Title: Dmel\CG42846 (Uncharacterized protein), Drosophila melanogaster

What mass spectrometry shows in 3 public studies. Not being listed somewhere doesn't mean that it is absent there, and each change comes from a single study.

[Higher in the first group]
- indirect flight muscles of adult Drosophila melanogaster | salm knockdown vs wild type | 3.1-fold (n=2)

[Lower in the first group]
- fat body of third instar Drosophila melanogaster larvae | POLγ exonuclease-deficient mtDNA mutator vs tamas wild-type control | 2.5-fold (n=4)

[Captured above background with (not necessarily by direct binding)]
- biotinylated proteins pulled down from larval hemolymph of Drosophila melanogaster expressing a biotin ligase in the fat body | Golgi Mgat2-TurboID vs lacZ control without TurboID | quantified only in Golgi Mgat2-TurboID (n=3)
- biotinylated proteins pulled down from larval hemolymph of Drosophila melanogaster expressing a biotin ligase in the fat body | Golgi Mgat2-TurboID vs cytosolic V5-TurboID | 340-fold (n=3)